# WCRKC1 – Thioredoxin-like 3-1, chloroplastic in Arabidopsis thaliana

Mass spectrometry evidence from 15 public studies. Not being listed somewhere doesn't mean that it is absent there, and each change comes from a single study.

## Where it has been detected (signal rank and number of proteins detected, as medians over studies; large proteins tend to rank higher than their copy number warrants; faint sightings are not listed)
- seedling; no. 2100 of 5400 (5 studies, 1600 to 3900)
- shoot; no. 1900 of 4500 (2 studies, 1900 to 2000)
- whole plant; no. 2100 of 4600 (3 studies, 1200 to 2900)
- leaf; no. 1900 of 3200 (3 studies, 1500 to 2000)

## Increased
- whole seedlings of Arabidopsis thaliana Col-0 grown 3 days in the dark; 24 h white light vs 0 h (etiolated): 2.6-fold (n=3)
- whole seedlings of Arabidopsis thaliana Col-0 grown 3 days in the dark; 48 h white light vs 0 h (etiolated): 5.5-fold (n=3)
- whole seedlings of Arabidopsis thaliana Col-0 grown 3 days in the dark; 72 h white light vs 0 h (etiolated): 25-fold (n=3)
- whole seedlings of Arabidopsis thaliana Col-0 grown 3 days in the dark; 96 h white light vs 0 h (etiolated): 8.6-fold (n=3)

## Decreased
- leaves of mature rosette of Arabidopsis thaliana; ciaf1-1 mutant vs wild type Col-0: 1.3-fold (n=2)
- apoplastic cell wall-associated proteins extracted with CaCl2 from rosettes of Arabidopsis thaliana accession Col-0; cold acclimation vs non-acclimated: 1.7-fold (n=4)